PPP2R1B, Protein phosphatase 2 scaffold subunit Abeta in Chlorocebus sabaeus [A0A0D9S2R2]

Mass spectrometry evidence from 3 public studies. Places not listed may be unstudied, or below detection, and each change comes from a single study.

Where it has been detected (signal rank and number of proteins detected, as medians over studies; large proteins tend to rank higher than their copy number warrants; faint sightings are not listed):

COS-7 cells: no. 2500 of 7900 (1 study)
Vero E6 cells (Chlorocebus sabaeus with Severe acute respiratory syndrome coronavirus 2): no. 1800 of 3900 (2 studies, 960 to 2600)
Vero E6 cells: no. 2800 of 6100 (1 study)